== Pseudomonas aeruginosa pyrC' Dihydroorotase-like protein ==

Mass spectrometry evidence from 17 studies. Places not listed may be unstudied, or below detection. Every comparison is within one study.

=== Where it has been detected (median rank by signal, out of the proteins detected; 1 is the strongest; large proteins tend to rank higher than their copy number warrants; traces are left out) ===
- cultured cells | rank 580 of 2800 (11 studies, middle half 480 to 730)
- cultured cells (Pseudomonas aeruginosa with Pseudomonas phage WCHPA-P1) | rank 690 of 3400 (1 study)
- intracellular in epithelial cells (Pseudomonas aeruginosa with Homo sapiens) | rank 910 of 4200 (1 study)
- cultured cells (Pseudomonas aeruginosa with Pseudomonas phage phiKZ) | rank 860 of 3000 (2 studies, 840 to 870)

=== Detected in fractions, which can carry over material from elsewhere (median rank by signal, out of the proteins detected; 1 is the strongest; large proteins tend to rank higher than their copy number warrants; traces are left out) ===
- cultured cells, extracellular vesicles | rank 190 of 1500 (2 studies, 180 to 200)
- cultured cells, soluble fraction | rank 640 of 2200 (1 study)
- cultured cells, membranes | rank 960 of 3600 (1 study)

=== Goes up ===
- Pseudomonas aeruginosa cultured in LB medium to early stationary phase | oxaborole-resistant mutant 7 vs wild type | 1.6-fold (n=4)
- Pseudomonas aeruginosa cultured in LB medium to early stationary phase | oxaborole-resistant mutant 10 vs wild type | 1.7-fold (n=4)
- Pseudomonas aeruginosa cultured in LB medium to early stationary phase | oxaborole-resistant mutant 11 vs wild type | 1.9-fold (n=4)